Cd248 Endosialin in Mus musculus

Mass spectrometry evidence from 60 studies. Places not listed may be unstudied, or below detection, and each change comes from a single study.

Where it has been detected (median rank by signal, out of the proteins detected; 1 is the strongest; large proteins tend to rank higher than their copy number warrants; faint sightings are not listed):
• amniotic fluid [no. 140 of 530 (1 study)]
• skin fibroblasts [no. 780 of 5400 (1 study)]
• urine [no. 310 of 610 (3 studies, 280 to 770)]
• cerebrospinal fluid [no. 650 of 1900 (4 studies, 640 to 720)]
• blood plasma [no. 570 of 1200 (4 studies, 400 to 630)]
• NIH-3T3 cells [no. 1400 of 3800 (2 studies, 1000 to 1900)]
• skin [no. 1800 of 5500 (2 studies, 1600 to 2100)]
• TtT/GF cells [no. 1200 of 2000 (1 study)]
• tenocytes [no. 2400 of 6200 (1 study)]
• 3T3-L1 adipocytes [no. 1600 of 3000 (1 study)]
• fibroblasts [no. 2900 of 7900 (1 study)]
• sciatic nerve [no. 2800 of 7100 (2 studies, 2300 to 3300)]
• subcutaneous white adipose tissue [no. 2600 of 6100 (3 studies, 2100 to 3000)]
• skeletal muscle [no. 3000 of 7500 (2 studies, 1600 to 4500)]
• embryonic fibroblasts [no. 2900 of 6600 (6 studies, 2000 to 4200)]
• pancreas [no. 3400 of 7900 (1 study)]
• paw skin [no. 3200 of 6900 (2 studies, 3000 to 3400)]
• epididymal white adipose tissue [no. 3400 of 6700 (2 studies, 2200 to 4500)]
• kidney [no. 3600 of 7500 (2 studies, 2700 to 4500)]
• brown adipose tissue [no. 3400 of 6300 (2 studies, 1800 to 5100)]
• glomerulus [no. 3700 of 7200 (2 studies, 2100 to 5300)]
• thoracic aorta [no. 3900 of 7900 (1 study)]
• embryo head [no. 3800 of 7400 (1 study)]
• visceral adipose tissue [no. 4200 of 8700 (1 study)]
• gonadal adipose tissue [no. 3700 of 6400 (1 study)]
• subcutaneous adipose tissue [no. 4400 of 8700 (1 study)]
• adipose tissue [no. 4000 of 6500 (1 study)]
• lung [no. 6000 of 9100 (3 studies, 1800 to 6600)]

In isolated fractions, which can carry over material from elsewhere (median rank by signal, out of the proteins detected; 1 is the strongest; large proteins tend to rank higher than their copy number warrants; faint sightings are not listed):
• blood serum, LDL [no. 110 of 400 (1 study)]
• embryonic fibroblasts, membranes [no. 920 of 3700 (1 study)]
• primary myoblasts, cytoplasm [no. 1100 of 3800 (1 study)]

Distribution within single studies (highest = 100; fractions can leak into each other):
• subcutaneous white adipose tissue 100, gonadal adipose tissue 59, stomach 27, lung 17

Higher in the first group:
• conditioned medium of lethally irradiated mouse 3T3-J2 fibroblast feeder cells; low-quality vs standard-quality feeder layer, medium at 6 h: 1.8× (n=3)
• conditioned medium of lethally irradiated mouse 3T3-J2 fibroblast feeder cells; low-quality vs standard-quality feeder layer, medium at 16 h: 2.8× (n=3)
• secreted proteins in concentrated culture supernatant of mouse 9091 pancreatic cancer cells; trametinib plus nintedanib (3 days) vs untreated: 9.7× (n=3)
• secreted proteins in concentrated culture supernatant of mouse 9091 pancreatic cancer cells; trametinib plus nintedanib (7 days) vs untreated: 16× (n=3)
• decellularized extracellular matrix of colon from mice; DSS colitis day 80 vs healthy: 3.5× (n=5)
• mouse embryonic fibroblasts and early iPSC colonies during reprogramming with Yamanaka factors; CYLD-deficient vs wild-type, day 3 of reprogramming: 2.2× (n=3)
• femoral diaphysis of C57BL/6J mice flown on the International Space Station; microgravity vs artificial 1 g, both during spaceflight: 2× (n=5)
• quiescent primary lung fibroblasts from mice, grown to confluence in culture; 32 °C vs 37 °C, both in 350 mOsm/l medium: 1.4× (n=2)
• mouse NIH-3T3 fibroblasts; valinomycin with oleic acid vs valinomycin alone: quantified only in Valinomycin + oleic acid (n=3)
• NIH3T3 mouse fibroblast stable clones expressing human Erk1; day 3 vs day 1 after plating, wild-type Erk1: 1.7× (n=3)
• NIH3T3 mouse fibroblast stable clones expressing human Erk1; day 3 vs day 1 after plating, Erk1 R84H: 1.8× (n=3)
• right ventricle of mice; Pkp2 conditional knockout vs control: 1.5× (n=5)

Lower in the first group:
• amniotic fluid of mouse fetuses; day 15 vs day 13: 1.7× (n=3)
• blood plasma of haptoglobin-knockout mice; 5 days after Trypanosoma brucei brucei infection vs before infection, in haptoglobin-knockout mice: 2.7× (n=4)
• blood plasma of C57BL/6 (Black) mice; 12 days after Trypanosoma brucei brucei infection vs before infection, in control Black mice: 2.3× (n=3)
• blood plasma of haptoglobin-knockout mice; 12 days after Trypanosoma brucei brucei infection vs before infection, in haptoglobin-knockout mice: 2.3× (n=3)
• mouse embryonic fibroblasts and early iPSC colonies during reprogramming with Yamanaka factors; day 3 vs day 0 of reprogramming, wild-type: 4.3× (n=3)
• mouse embryonic fibroblasts and early iPSC colonies during reprogramming with Yamanaka factors; day 3 vs day 0 of reprogramming, CYLD-deficient: 3.2× (n=3)
• kidney of C57BL/6J mice; 4 weeks vs 1 week of age: 2.6× (n=10)
• quiescent primary lung fibroblasts from mice, grown to confluence in culture; 450 mOsm/l medium vs 350 mOsm/l control, both at 37 °C: 1.5× (n=2)
• mouse NIH-3T3 fibroblasts; valinomycin vs vehicle: quantified only in DMSO control (n=3)
• NIH3T3 mouse fibroblast stable clones expressing human Erk1; Erk1 R84H vs wild-type Erk1, day 1: 2.3× (n=3)
• NIH3T3 mouse fibroblast stable clones expressing human Erk1; Erk1 R84S vs wild-type Erk1, day 3: 1.9× (n=3)
• NIH3T3 mouse fibroblast stable clones expressing human Erk1; Erk1 R84H vs wild-type Erk1, day 3: 2.1× (n=3)
• back skin of adult mice; imiquimod with vehicle gel vs vehicle gel only: 2.3× (n=6)

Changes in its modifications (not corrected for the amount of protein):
• S594 O-GalNAc glycosylation (Q91V98): submandibular gland of six-month-old female mice; Galnt3 knockout vs wild type: 1.4× higher (n=2)
• S754 phosphorylation (Q91V98): 3T3-L1 adipocytes differentiated in culture from fibroblasts; insulin stimulation vs no insulin, both untreated: 2.3× lower (n=4)
• S754 phosphorylation (Q91V98): mouse 3T3-L1 adipocytes differentiated in culture; LY2090314 (100 nM, 20 min) vs DMSO: 1.6× lower (n=4)
• T390 O-GalNAc glycosylation (Q91V98): submandibular gland of six-month-old male mice; Galnt3 knockout vs wild type: 1.7× higher (n=2)
• T554 O-GalNAc glycosylation (Q91V98): submandibular gland of six-month-old female mice; Galnt3 knockout vs wild type: 1.5× higher (n=2)
• T554 O-GalNAc glycosylation (Q91V98): submandibular gland of six-month-old male mice; Galnt3 knockout vs wild type: 1.3× higher (n=2)
• T613 O-GalNAc glycosylation (Q91V98): submandibular gland of six-month-old female mice; Galnt3 knockout vs wild type: 1.5× higher (n=2)
• T613 O-GalNAc glycosylation (Q91V98): submandibular gland of six-month-old male mice; Galnt3 knockout vs wild type: 1.4× higher (n=2)
• T677 O-GalNAc glycosylation (Q91V98): submandibular gland of six-month-old female mice; Galnt3 knockout vs wild type: 1.4× lower (n=2)
• T677 O-GalNAc glycosylation (Q91V98): submandibular gland of six-month-old male mice; Galnt3 knockout vs wild type: 1.3× higher (n=2)
• T756 phosphorylation (Q91V98): mouse 3T3-L1 adipocytes differentiated in culture; antimycin A vs untreated, both insulin-stimulated: 2.3× higher (n=4)